== Proteome of male human umbilical vein endothelial cells transfected with a scrambled antisense oligonucleotide (rows 1–392 of 6680) ==

Endothelial cells from umbilical veins of male newborns from normotensive pregnancies were cultured and transfected with a non-targeting, scrambled antisense oligonucleotide for 48 hours. This served as the control for silencing MANCR (LINC00704), a long non-coding RNA linked to cell division that is reduced in endothelial cells from preeclamptic pregnancies. Whole-cell protein was digested and measured by label-free mass spectrometry.

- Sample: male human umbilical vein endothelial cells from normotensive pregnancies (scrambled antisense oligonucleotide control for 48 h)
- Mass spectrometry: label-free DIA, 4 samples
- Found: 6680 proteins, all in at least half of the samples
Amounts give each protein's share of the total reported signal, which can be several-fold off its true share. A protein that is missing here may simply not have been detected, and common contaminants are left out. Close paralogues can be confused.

- H2BC12L (Histone H2B type F-S) [P57053]  2.4%
- H2AC11/H2AC12/H2AC14/… (Histone H2A type 1) [P0C0S8]  1.9%
- EEF1A1 (Elongation factor 1-alpha 1) [P68104]  1.9%
- VIM (Vimentin) [P08670]  1.8%
- ACTB (Actin, cytoplasmic 1) [P60709]  1.6%
- ANXA2 (Annexin A2) [P07355]  1.1%
- H2AX (Histone H2AX) [P16104]  1.1%
- PFN1 (Profilin-1) [P07737]  1.1%
- GAPDH (Glyceraldehyde-3-phosphate dehydrogenase) [P04406]  1.1%
- YWHAE (14-3-3 protein epsilon) [P62258]  0.78%
- TUBA4A (Tubulin alpha-4A chain) [P68366]  0.75%
- ACTBL2 (Beta-actin-like protein 2) [Q562R1]  0.73%
- TUBB6 (Tubulin beta-6 chain) [Q9BUF5]  0.67%
- TUBA1C (Tubulin alpha-1C chain) [Q9BQE3]  0.66%
- TUBB (Tubulin beta chain) [P07437]  0.63%
- RPLP1 (Large ribosomal subunit protein P1) [P05386]  0.61%
- ENO1 (Alpha-enolase) [P06733]  0.57%
- ILF3 (Interleukin enhancer-binding factor 3) [Q12906]  0.51%
- H3-7 (Histone H3-7) [Q5TEC6]  0.47%
- TUBB3 (Tubulin beta-3 chain) [Q13509]  0.45%
- RPLP2 (Large ribosomal subunit protein P2) [P05387]  0.42%
- HSP90AA1 (Heat shock protein HSP 90-alpha) [P07900]  0.42%
- TGM2 (Protein-glutamine gamma-glutamyltransferase 2) [P21980]  0.41%
- MSN (Moesin) [P26038]  0.4%
- FLNA (Filamin-A) [P21333]  0.39%
- NPM1 (Nucleophosmin) [P06748]  0.38%
- ANXA1 (Annexin A1) [P04083]  0.38%
- RPL31 (Large ribosomal subunit protein eL31) [P62899]  0.35%
- MYL6 (Myosin light polypeptide 6) [P60660]  0.35%
- HSPA8 (Heat shock cognate 71 kDa protein) [P11142]  0.34%
- PPIA (Peptidyl-prolyl cis-trans isomerase A) [P62937]  0.33%
- H4C1 (Histone H4) [P62805]  0.33%
- HSP90AB1 (Heat shock protein HSP 90-beta) [P08238]  0.31%
- EIF5A (Eukaryotic translation initiation factor 5A-1) [P63241]  0.3%
- ALDOA (Fructose-bisphosphate aldolase A) [P04075]  0.29%
- HSPA5 (Endoplasmic reticulum chaperone BiP) [P11021]  0.29%
- CALR (Calreticulin) [P27797]  0.29%
- TPI1 (Triosephosphate isomerase) [P60174]  0.29%
- RPS7 (Small ribosomal subunit protein eS7) [P62081]  0.28%
- EIF4A1 (Eukaryotic initiation factor 4A-I) [P60842]  0.27%
- TMSB4X (Thymosin beta-4) [P62328]  0.27%
- PGAM1 (Phosphoglycerate mutase 1) [P18669]  0.27%
- ANXA5 (Annexin A5) [P08758]  0.27%
- ATP5F1B (ATP synthase F(1) complex subunit beta, mitochondrial) [P06576]  0.26%
- PKM (Pyruvate kinase PKM) [P14618]  0.26%
- ACTN4 (Alpha-actinin-4) [O43707]  0.25%
- CFL1 (Cofilin-1) [P23528]  0.25%
- HNRNPK (Heterogeneous nuclear ribonucleoprotein K) [P61978]  0.25%
- RPS16 (Small ribosomal subunit protein uS9) [P62249]  0.24%
- S100A11 (Protein S100-A11) [P31949]  0.24%
- LDHA (L-lactate dehydrogenase A chain) [P00338]  0.24%
- MYH9 (Myosin-9) [P35579]  0.24%
- TMSB10 (Thymosin beta-10) [P63313]  0.23%
- HSP90B1 (Endoplasmin) [P14625]  0.23%
- HSPB1 (Heat shock protein beta-1) [P04792]  0.23%
- PDIA3 (Protein disulfide-isomerase A3) [P30101]  0.23%
- HNRNPA1 (Heterogeneous nuclear ribonucleoprotein A1) [P09651]  0.23%
- LGALS1 (Galectin-1) [P09382]  0.22%
- S100A6 (Protein S100-A6) [P06703]  0.22%
- RPL3 (Large ribosomal subunit protein uL3) [P39023]  0.22%
- RPS2 (Small ribosomal subunit protein uS5) [P15880]  0.22%
- MX1 (Interferon-induced GTP-binding protein Mx1) [P20591]  0.21%
- B2M (Beta-2-microglobulin) [P61769]  0.21%
- EEF2 (Elongation factor 2) [P13639]  0.2%
- HSPD1 (60 kDa heat shock protein, mitochondrial) [P10809]  0.2%
- TUBB4A (Tubulin beta-4A chain) [P04350]  0.2%
- MDH2 (Malate dehydrogenase, mitochondrial) [P40926]  0.2%
- RPS10 (Small ribosomal subunit protein eS10) [P46783]  0.2%
- NCL (Nucleolin) [P19338]  0.19%
- RPL7 (Large ribosomal subunit protein uL30) [P18124]  0.19%
- GSTP1 (Glutathione S-transferase P) [P09211]  0.19%
- RPL15 (Large ribosomal subunit protein eL15) [P61313]  0.19%
- HNRNPC (Heterogeneous nuclear ribonucleoproteins C1/C2) [P07910]  0.19%
- TXNDC5 (Thioredoxin domain-containing protein 5) [Q8NBS9]  0.18%
- PRDX1 (Peroxiredoxin-1) [Q06830]  0.18%
- AP2M1 (AP-2 complex subunit mu) [Q96CW1]  0.17%
- CLIC1 (Chloride intracellular channel protein 1) [O00299]  0.17%
- TKT (Transketolase) [P29401]  0.16%
- RPL4 (Large ribosomal subunit protein uL4) [P36578]  0.16%
- EEF1G (Elongation factor 1-gamma) [P26641]  0.16%
- PSMB4 (Proteasome subunit beta type-4) [P28070]  0.16%
- PDIA6 (Protein disulfide-isomerase A6) [Q15084]  0.16%
- GPI (Glucose-6-phosphate isomerase) [P06744]  0.16%
- YWHAZ (14-3-3 protein zeta/delta) [P63104]  0.16%
- RPLP0 (Large ribosomal subunit protein uL10) [P05388]  0.16%
- HSPE1 (10 kDa heat shock protein, mitochondrial) [P61604]  0.15%
- RABEPK (Rab9 effector protein with kelch motifs) [Q7Z6M1]  0.15%
- S100A10 (Protein S100-A10) [P60903]  0.15%
- SERPINE1 (Plasminogen activator inhibitor 1) [P05121]  0.15%
- RPL6 (Large ribosomal subunit protein eL6) [Q02878]  0.15%
- HNRNPA2B1 (Heterogeneous nuclear ribonucleoproteins A2/B1) [P22626]  0.15%
- WARS1 (Tryptophan--tRNA ligase, cytoplasmic) [P23381]  0.15%
- PGK1 (Phosphoglycerate kinase 1) [P00558]  0.15%
- SERPINH1 (Serpin H1) [P50454]  0.15%
- CALM1/CALM2/CALM3 (Calmodulin-1) [P0DP23]  0.15%
- RPS24 (Small ribosomal subunit protein eS24) [P62847]  0.15%
- HSPH1 (Heat shock protein 105 kDa) [Q92598]  0.15%
- HNRNPU (Heterogeneous nuclear ribonucleoprotein U) [Q00839]  0.15%
- RPL9 (Large ribosomal subunit protein uL6) [P32969]  0.15%
- CLTC (Clathrin heavy chain 1) [Q00610]  0.14%
- LDHB (L-lactate dehydrogenase B chain) [P07195]  0.14%
- RPSA (Small ribosomal subunit protein uS2) [P08865]  0.14%
- NACA (Nascent polypeptide-associated complex subunit alpha, muscle-specific form) [E9PAV3]  0.14%
- RPS13 (Small ribosomal subunit protein uS15) [P62277]  0.14%
- GDI2 (Rab GDP dissociation inhibitor beta) [P50395]  0.14%
- FLNB (Filamin-B) [O75369]  0.14%
- FERMT3 (Fermitin family homolog 3) [Q86UX7]  0.14%
- MT2A (Metallothionein-2) [P02795]  0.14%
- SLC25A5 (ADP/ATP translocase 2) [P05141]  0.14%
- RPL14 (Large ribosomal subunit protein eL14) [P50914]  0.13%
- RPL18 (Large ribosomal subunit protein eL18) [Q07020]  0.13%
- PRDX6 (Peroxiredoxin-6) [P30041]  0.13%
- RPL5 (Large ribosomal subunit protein uL18) [P46777]  0.13%
- PNP (Purine nucleoside phosphorylase) [P00491]  0.13%
- TXNRD1 (Thioredoxin reductase 1, cytoplasmic) [Q16881]  0.13%
- RPL23 (Large ribosomal subunit protein uL14) [P62829]  0.13%
- RPS18 (Small ribosomal subunit protein uS13) [P62269]  0.13%
- HSPA9 (Stress-70 protein, mitochondrial) [P38646]  0.13%
- TAGLN2 (Transgelin-2) [P37802]  0.13%
- CCT5 (T-complex protein 1 subunit epsilon) [P48643]  0.13%
- RPS4X (Small ribosomal subunit protein eS4, X isoform) [P62701]  0.13%
- MYL9 (Myosin regulatory light polypeptide 9) [P24844]  0.13%
- NME1 (Nucleoside diphosphate kinase A) [P15531]  0.12%
- VCP (Transitional endoplasmic reticulum ATPase) [P55072]  0.12%
- RPL13 (Large ribosomal subunit protein eL13) [P26373]  0.12%
- PCBP1 (Poly(rC)-binding protein 1) [Q15365]  0.12%
- RPL28 (Large ribosomal subunit protein eL28) [P46779]  0.12%
- RPL12 (Large ribosomal subunit protein uL11) [P30050]  0.12%
- RHOB (Rho-related GTP-binding protein RhoB) [P62745]  0.12%
- RACK1 (Small ribosomal subunit protein RACK1) [P63244]  0.12%
- RPL24 (Large ribosomal subunit protein eL24) [P83731]  0.11%
- RPL8 (Large ribosomal subunit protein uL2) [P62917]  0.11%
- TUBA3E (Tubulin alpha-3E chain) [Q6PEY2]  0.11%
- RPS3 (Small ribosomal subunit protein uS3) [P23396]  0.11%
- TPT1 (Translationally-controlled tumor protein) [P13693]  0.11%
- RPL7A (Large ribosomal subunit protein eL8) [P62424]  0.11%
- RPL27A (Large ribosomal subunit protein uL15) [P46776]  0.11%
- HMGB1 (High mobility group protein B1) [P09429]  0.11%
- ATP5F1A (ATP synthase F(1) complex subunit alpha, mitochondrial) [P25705]  0.11%
- LRRC59 (Leucine-rich repeat-containing protein 59) [Q96AG4]  0.11%
- PSME1 (Proteasome activator complex subunit 1) [Q06323]  0.11%
- XRCC6 (X-ray repair cross-complementing protein 6) [P12956]  0.11%
- PTBP1 (Polypyrimidine tract-binding protein 1) [P26599]  0.11%
- RPL17 (Large ribosomal subunit protein uL22) [P18621]  0.11%
- PSAP (Prosaposin) [P07602]  0.11%
- RPL11 (Large ribosomal subunit protein uL5) [P62913]  0.11%
- RPL30 (Large ribosomal subunit protein eL30) [P62888]  0.1%
- CCT2 (T-complex protein 1 subunit beta) [P78371]  0.1%
- NME2 (Nucleoside diphosphate kinase B) [P22392]  0.1%
- RPS17 (Small ribosomal subunit protein eS17) [P08708]  0.1%
- PPIB (Peptidyl-prolyl cis-trans isomerase B) [P23284]  0.1%
- PCBP2 (Poly(rC)-binding protein 2) [Q15366]  0.1%
- RPS9 (Small ribosomal subunit protein uS4) [P46781]  0.1%
- SNRPE (Small nuclear ribonucleoprotein E) [P62304]  0.1%
- H1-1 (Histone H1.1) [Q02539]  0.1%
- MCAM (Cell surface glycoprotein MUC18) [P43121]  0.1%
- EEF1B2 (Elongation factor 1-beta) [P24534]  0.1%
- AHNAK (Neuroblast differentiation-associated protein AHNAK) [Q09666]  0.1%
- PTGES3 (Prostaglandin E synthase 3) [Q15185]  0.099%
- RPL21 (Large ribosomal subunit protein eL21) [P46778]  0.097%
- DDX39B (Spliceosome RNA helicase DDX39B) [Q13838]  0.097%
- GANAB (Neutral alpha-glucosidase AB) [Q14697]  0.097%
- EFEMP1 (EGF-containing fibulin-like extracellular matrix protein 1) [Q12805]  0.096%
- RAB1A (Ras-related protein Rab-1A) [P62820]  0.096%
- PSME2 (Proteasome activator complex subunit 2) [Q9UL46]  0.095%
- RPS23 (Small ribosomal subunit protein uS12) [P62266]  0.095%
- ARF5 (ADP-ribosylation factor 5) [P84085]  0.095%
- THBS1 (Thrombospondin-1) [P07996]  0.094%
- RAP1A (Ras-related protein Rap-1A) [P62834]  0.094%
- TLN1 (Talin-1) [Q9Y490]  0.094%
- HNRNPM (Heterogeneous nuclear ribonucleoprotein M) [P52272]  0.094%
- YWHAG (14-3-3 protein gamma) [P61981]  0.093%
- CAVIN1 (Caveolae-associated protein 1) [Q6NZI2]  0.092%
- FAU (Ubiquitin-like FUBI-ribosomal protein eS30 fusion protein) [P62861]  0.092%
- ISG15 (Ubiquitin-like protein ISG15) [P05161]  0.091%
- RPS25 (Small ribosomal subunit protein eS25) [P62851]  0.09%
- CCT3 (T-complex protein 1 subunit gamma) [P49368]  0.09%
- PGD (6-phosphogluconate dehydrogenase, decarboxylating) [P52209]  0.09%
- HLA-A (HLA class I histocompatibility antigen, A alpha chain) [P04439]  0.09%
- RAN (GTP-binding nuclear protein Ran) [P62826]  0.089%
- HNRNPF (Heterogeneous nuclear ribonucleoprotein F) [P52597]  0.089%
- NAMPT (Nicotinamide phosphoribosyltransferase) [P43490]  0.088%
- PRDX3 (Thioredoxin-dependent peroxide reductase, mitochondrial) [P30048]  0.088%
- LYPLA2 (Acyl-protein thioesterase 2) [O95372]  0.087%
- HNRNPD (Heterogeneous nuclear ribonucleoprotein D0) [Q14103]  0.087%
- TUBB4B (Tubulin beta-4B chain) [P68371]  0.086%
- CAPNS1 (Calpain small subunit 1) [P04632]  0.086%
- EIF1 (Eukaryotic translation initiation factor 1) [P41567]  0.086%
- RPS19 (Small ribosomal subunit protein eS19) [P39019]  0.086%
- ACLY (ATP-citrate synthase) [P53396]  0.086%
- RPL10 (Large ribosomal subunit protein uL16) [P27635]  0.086%
- PLS3 (Plastin-3) [P13797]  0.085%
- ARPC3 (Actin-related protein 2/3 complex subunit 3) [O15145]  0.084%
- CAP1 (Adenylyl cyclase-associated protein 1) [Q01518]  0.083%
- RPS8 (Small ribosomal subunit protein eS8) [P62241]  0.083%
- RPL27 (Large ribosomal subunit protein eL27) [P61353]  0.083%
- PTMA (Prothymosin alpha) [P06454]  0.083%
- PABPC1 (Polyadenylate-binding protein 1) [P11940]  0.083%
- H1-3 (Histone H1.3) [P16402]  0.083%
- RPL22 (Large ribosomal subunit protein eL22) [P35268]  0.082%
- RPL10A (Large ribosomal subunit protein uL1) [P62906]  0.082%
- WDR1 (WD repeat-containing protein 1) [O75083]  0.081%
- IPO5 (Importin-5) [O00410]  0.081%
- SERPINB9 (Serpin B9) [P50453]  0.081%
- CCT8 (T-complex protein 1 subunit theta) [P50990]  0.081%
- RPL35A (Large ribosomal subunit protein eL33) [P18077]  0.081%
- ILF2 (Interleukin enhancer-binding factor 2) [Q12905]  0.08%
- CAPZA1 (F-actin-capping protein subunit alpha-1) [P52907]  0.08%
- PAFAH1B2 (Platelet-activating factor acetylhydrolase IB subunit alpha2) [P68402]  0.08%
- GLRX3 (Glutaredoxin-3) [O76003]  0.08%
- RPS27A (Ubiquitin-ribosomal protein eS31 fusion protein) [P62979]  0.079%
- RPS14 (Small ribosomal subunit protein uS11) [P62263]  0.079%
- PRXL2A (Peroxiredoxin-like 2A) [Q9BRX8]  0.079%
- LMNA (Prelamin-A/C) [P02545]  0.079%
- IFI35 (Interferon-induced 35 kDa protein) [P80217]  0.079%
- CD59 (CD59 glycoprotein) [P13987]  0.078%
- RPL13A (Large ribosomal subunit protein uL13) [P40429]  0.078%
- CCT4 (T-complex protein 1 subunit delta) [P50991]  0.077%
- LAP3 (Cytosol aminopeptidase) [P28838]  0.077%
- RPS5 (Small ribosomal subunit protein uS7) [P46782]  0.076%
- H2BC21 (Histone H2B type 2-E) [Q16778]  0.076%
- RPL23A (Large ribosomal subunit protein uL23) [P62750]  0.076%
- RPS26 (Small ribosomal subunit protein eS26) [P62854]  0.076%
- RPS21 (Small ribosomal subunit protein eS21) [P63220]  0.076%
- RPS3A (Small ribosomal subunit protein eS1) [P61247]  0.076%
- RAB10 (Ras-related protein Rab-10) [P61026]  0.075%
- ITGB1 (Integrin beta-1) [P05556]  0.075%
- NAP1L1 (Nucleosome assembly protein 1-like 1) [P55209]  0.074%
- ABRACL (Costars family protein ABRACL) [Q9P1F3]  0.074%
- HNRNPL (Heterogeneous nuclear ribonucleoprotein L) [P14866]  0.074%
- ACTR3 (Actin-related protein 3) [P61158]  0.074%
- MYL12A (Myosin regulatory light chain 12A) [P19105]  0.074%
- LAMP2 (Lysosome-associated membrane glycoprotein 2) [P13473]  0.073%
- TXN (Thioredoxin) [P10599]  0.073%
- KPNB1 (Importin subunit beta-1) [Q14974]  0.073%
- CTSB (Cathepsin B) [P07858]  0.072%
- CBX3 (Chromobox protein homolog 3) [Q13185]  0.072%
- RAB11B (Ras-related protein Rab-11B) [Q15907]  0.072%
- UBA1 (Ubiquitin-like modifier-activating enzyme 1) [P22314]  0.072%
- HNRNPA3 (Heterogeneous nuclear ribonucleoprotein A3) [P51991]  0.072%
- CDC5L (Cell division cycle 5-like protein) [Q99459]  0.071%
- RPS20 (Small ribosomal subunit protein uS10) [P60866]  0.071%
- ARHGDIB (Rho GDP-dissociation inhibitor 2) [P52566]  0.071%
- FH (Fumarate hydratase, mitochondrial) [P07954]  0.071%
- DDX5 (Probable ATP-dependent RNA helicase DDX5) [P17844]  0.071%
- P4HB (Protein disulfide-isomerase) [P07237]  0.07%
- RPS15 (Small ribosomal subunit protein uS19) [P62841]  0.07%
- PECAM1 (Platelet endothelial cell adhesion molecule) [P16284]  0.07%
- FABP5 (Fatty acid-binding protein 5) [Q01469]  0.069%
- STIP1 (Stress-induced-phosphoprotein 1) [P31948]  0.069%
- RPS6 (Small ribosomal subunit protein eS6) [P62753]  0.068%
- CANX (Calnexin) [P27824]  0.068%
- RPL26 (Large ribosomal subunit protein uL24) [P61254]  0.068%
- FASN (Fatty acid synthase) [P49327]  0.068%
- PSMD7 (26S proteasome non-ATPase regulatory subunit 7) [P51665]  0.068%
- HMGB3 (High mobility group protein B3) [O15347]  0.067%
- SAMD9 (Sterile alpha motif domain-containing protein 9) [Q5K651]  0.067%
- RPS15A (Small ribosomal subunit protein uS8) [P62244]  0.067%
- COTL1 (Coactosin-like protein) [Q14019]  0.066%
- PRDX2 (Peroxiredoxin-2) [P32119]  0.066%
- RPS12 (Small ribosomal subunit protein eS12) [P25398]  0.066%
- ACTN1 (Alpha-actinin-1) [P12814]  0.066%
- CD9 (CD9 antigen) [P21926]  0.065%
- HNRNPAB (Heterogeneous nuclear ribonucleoprotein A/B) [Q99729]  0.065%
- C1QBP (Complement component 1 Q subcomponent-binding protein, mitochondrial) [Q07021]  0.065%
- TPM4 (Tropomyosin alpha-4 chain) [P67936]  0.065%
- RPL29 (Large ribosomal subunit protein eL29) [P47914]  0.065%
- TUFM (Elongation factor Tu, mitochondrial) [P49411]  0.065%
- RPS27 (Small ribosomal subunit protein eS27) [P42677]  0.065%
- RPL34 (Large ribosomal subunit protein eL34) [P49207]  0.065%
- FSCN1 (Fascin) [Q16658]  0.065%
- RAB5C (Ras-related protein Rab-5C) [P51148]  0.065%
- SRPK1 (SRSF protein kinase 1) [Q96SB4]  0.065%
- RPL18A (Large ribosomal subunit protein eL20) [Q02543]  0.064%
- RPL35 (Large ribosomal subunit protein uL29) [P42766]  0.064%
- TPM1 (Tropomyosin alpha-1 chain) [P09493]  0.064%
- SSB (Lupus La protein) [P05455]  0.064%
- TALDO1 (Transaldolase) [P37837]  0.064%
- SH3BGRL3 (SH3 domain-binding glutamic acid-rich-like protein 3) [Q9H299]  0.064%
- PAICS (Bifunctional phosphoribosylaminoimidazole carboxylase/phosphoribosylaminoimidazole succinocarboxamide synthetase) [P22234]  0.064%
- HSPA4 (Heat shock 70 kDa protein 4) [P34932]  0.064%
- G6PD (Glucose-6-phosphate 1-dehydrogenase) [P11413]  0.064%
- CYB5R3 (NADH-cytochrome b5 reductase 3) [P00387]  0.063%
- H1-5 (Histone H1.5) [P16401]  0.063%
- ACTR1A (Alpha-centractin) [P61163]  0.063%
- ERH (Enhancer of rudimentary homolog) [P84090]  0.063%
- EIF4H (Eukaryotic translation initiation factor 4H) [Q15056]  0.063%
- GNAI2 (Guanine nucleotide-binding protein G(i) subunit alpha-2) [P04899]  0.062%
- SRSF3 (Serine/arginine-rich splicing factor 3) [P84103]  0.062%
- PA2G4 (Proliferation-associated protein 2G4) [Q9UQ80]  0.062%
- YWHAQ (14-3-3 protein theta) [P27348]  0.061%
- KPNA3 (Importin subunit alpha-4) [O00505]  0.061%
- MYO1C (Unconventional myosin-Ic) [O00159]  0.06%
- RARS1 (Arginine--tRNA ligase, cytoplasmic) [P54136]  0.06%
- PHB1 (Prohibitin 1) [P35232]  0.059%
- RHOA (Transforming protein RhoA) [P61586]  0.059%
- XRCC5 (X-ray repair cross-complementing protein 5) [P13010]  0.058%
- DDX21 (Nucleolar RNA helicase 2) [Q9NR30]  0.058%
- CAPZA2 (F-actin-capping protein subunit alpha-2) [P47755]  0.058%
- RPS11 (Small ribosomal subunit protein uS17) [P62280]  0.058%
- CAVIN2 (Caveolae-associated protein 2) [O95810]  0.058%
- ATP5MF (ATP synthase F(0) complex subunit f, mitochondrial) [P56134]  0.058%
- ITGA5 (Integrin alpha-5) [P08648]  0.058%
- TCP1 (T-complex protein 1 subunit alpha) [P17987]  0.057%
- ESD (S-formylglutathione hydrolase) [P10768]  0.057%
- CORO1C (Coronin-1C) [Q9ULV4]  0.057%
- PFKP (ATP-dependent 6-phosphofructokinase, platelet type) [Q01813]  0.057%
- DDX3X (ATP-dependent RNA helicase DDX3X) [O00571]  0.057%
- CKAP4 (Cytoskeleton-associated protein 4) [Q07065]  0.057%
- TUBG1 (Tubulin gamma-1 chain) [P23258]  0.057%
- PSMA2 (Proteasome subunit alpha type-2) [P25787]  0.057%
- PGLS (6-phosphogluconolactonase) [O95336]  0.056%
- YWHAB (14-3-3 protein beta/alpha) [P31946]  0.056%
- EEF1D (Elongation factor 1-delta) [P29692]  0.056%
- HLA-B (HLA class I histocompatibility antigen, B alpha chain) [P01889]  0.056%
- CS (Citrate synthase, mitochondrial) [O75390]  0.056%
- ARPC4 (Actin-related protein 2/3 complex subunit 4) [P59998]  0.056%
- SET (Protein SET) [Q01105]  0.055%
- MATR3 (Matrin-3) [P43243]  0.055%
- RNH1 (Ribonuclease inhibitor) [P13489]  0.055%
- GFM1 (Elongation factor G, mitochondrial) [Q96RP9]  0.055%
- COPB2 (Coatomer subunit beta') [P35606]  0.055%
- AKAP12 (A-kinase anchor protein 12) [Q02952]  0.054%
- PRMT1 (Protein arginine N-methyltransferase 1) [Q99873]  0.054%
- SEC13 (Protein SEC13 homolog) [P55735]  0.054%
- EIF2S1 (Eukaryotic translation initiation factor 2 subunit 1) [P05198]  0.054%
- ARHGDIA (Rho GDP-dissociation inhibitor 1) [P52565]  0.054%
- ACTR2 (Actin-related protein 2) [P61160]  0.054%
- RTRAF (RNA transcription, translation and transport factor protein) [Q9Y224]  0.054%
- COPG1 (Coatomer subunit gamma-1) [Q9Y678]  0.054%
- URB1 (Nucleolar pre-ribosomal-associated protein 1) [O60287]  0.053%
- RPL32 (Large ribosomal subunit protein eL32) [P62910]  0.053%
- COMMD3 (COMM domain-containing protein 3) [Q9UBI1]  0.053%
- PDIA4 (Protein disulfide-isomerase A4) [P13667]  0.053%
- SRP14 (Signal recognition particle 14 kDa protein) [P37108]  0.053%
- RUVBL1 (RuvB-like 1) [Q9Y265]  0.052%
- VCL (Vinculin) [P18206]  0.052%
- PUF60 (Poly(U)-binding-splicing factor PUF60) [Q9UHX1]  0.052%
- NUBP2 (Cytosolic Fe-S cluster assembly factor NUBP2) [Q9Y5Y2]  0.052%
- RFTN1 (Raftlin) [Q14699]  0.052%
- HADHA (Trifunctional enzyme subunit alpha, mitochondrial) [P40939]  0.052%
- CLIC4 (Chloride intracellular channel protein 4) [Q9Y696]  0.052%
- APRT (Adenine phosphoribosyltransferase) [P07741]  0.052%
- MYDGF (Myeloid-derived growth factor) [Q969H8]  0.052%
- RPN1 (Dolichyl-diphosphooligosaccharide--protein glycosyltransferase subunit 1) [P04843]  0.052%
- CCT7 (T-complex protein 1 subunit eta) [Q99832]  0.051%
- CAV1 (Caveolin-1) [Q03135]  0.051%
- PSMA5 (Proteasome subunit alpha type-5) [P28066]  0.05%
- ARPC1B (Actin-related protein 2/3 complex subunit 1B) [O15143]  0.05%
- DYNC1H1 (Cytoplasmic dynein 1 heavy chain 1) [Q14204]  0.05%
- CSRP1 (Cysteine and glycine-rich protein 1) [P21291]  0.05%
- CCT6A (T-complex protein 1 subunit zeta) [P40227]  0.05%
- ANXA6 (Annexin A6) [P08133]  0.05%
- PABPC4 (Polyadenylate-binding protein 4) [Q13310]  0.05%
- MVP (Major vault protein) [Q14764]  0.05%
- PROCR (Endothelial protein C receptor) [Q9UNN8]  0.05%
- GNG12 (Guanine nucleotide-binding protein G(I)/G(S)/G(O) subunit gamma-12) [Q9UBI6]  0.049%
- RAB1B (Ras-related protein Rab-1B) [Q9H0U4]  0.049%
- UCHL1 (Ubiquitin carboxyl-terminal hydrolase isozyme L1) [P09936]  0.049%
- FARSB (Phenylalanine--tRNA ligase beta subunit) [Q9NSD9]  0.049%
- GART (Trifunctional purine biosynthetic protein adenosine-3) [P22102]  0.049%
- ARF3 (ADP-ribosylation factor 3) [P61204]  0.049%
- RPS29 (Small ribosomal subunit protein uS14) [P62273]  0.049%
- DHX9 (ATP-dependent RNA helicase A) [Q08211]  0.048%
- HSD17B12 (Very-long-chain 3-oxoacyl-CoA reductase) [Q53GQ0]  0.048%
- PRKCSH (Glucosidase 2 subunit beta) [P14314]  0.048%
- CDC42 (Cell division control protein 42 homolog) [P60953]  0.048%
- ARPC5 (Actin-related protein 2/3 complex subunit 5) [O15511]  0.048%
- NEDD8 (Ubiquitin-like protein NEDD8) [Q15843]  0.048%
- PARK7 (Parkinson disease protein 7) [Q99497]  0.048%
- ANPEP (Aminopeptidase N) [P15144]  0.047%
- SOD1 (Superoxide dismutase [Cu-Zn]) [P00441]  0.047%
- SPTAN1 (Spectrin alpha chain, non-erythrocytic 1) [Q13813]  0.047%
- PSMD2 (26S proteasome non-ATPase regulatory subunit 2) [Q13200]  0.047%
- HMGA1 (High mobility group protein HMG-I/HMG-Y) [P17096]  0.047%
- ICAM2 (Intercellular adhesion molecule 2) [P13598]  0.047%
- PUS7 (Pseudouridylate synthase 7 homolog) [Q96PZ0]  0.046%
- RALA (Ras-related protein Ral-A) [P11233]  0.046%
- ANP32B (Acidic leucine-rich nuclear phosphoprotein 32 family member B) [Q92688]  0.046%
- PSMA1 (Proteasome subunit alpha type-1) [P25786]  0.046%
- RAC2 (Ras-related C3 botulinum toxin substrate 2) [P15153]  0.046%
- ERP29 (Endoplasmic reticulum resident protein 29) [P30040]  0.045%
- FKBP10 (Peptidyl-prolyl cis-trans isomerase FKBP10) [Q96AY3]  0.045%
- DBI (Acyl-CoA-binding protein) [P07108]  0.045%
- TRIM56 (E3 ubiquitin-protein ligase TRIM56) [Q9BRZ2]  0.045%
- PLEC (Plectin) [Q15149]  0.045%
- LDLRAP1 (Low density lipoprotein receptor adapter protein 1) [Q5SW96]  0.045%
- SLC25A6 (ADP/ATP translocase 3) [P12236]  0.045%
- HSPA1L (Heat shock 70 kDa protein 1-like) [P34931]  0.044%
- G3BP1 (Ras GTPase-activating protein-binding protein 1) [Q13283]  0.044%
- RPN2 (Dolichyl-diphosphooligosaccharide--protein glycosyltransferase subunit 2) [P04844]  0.044%
- YBX1 (Y-box-binding protein 1) [P67809]  0.044%

Vimentin, cytoplasmic actin, tubulins, elongation factor 1-alpha and profilin-1 dominate the list, followed by glycolytic enzymes, chaperones such as HSP90 and BiP, and ribosomal proteins. Annexins, moesin, filamin-A and transglutaminase 2 reflect the adherent, motile endothelial phenotype. The high rank of histones reflects the inclusion of chromatin in whole-cell lysates.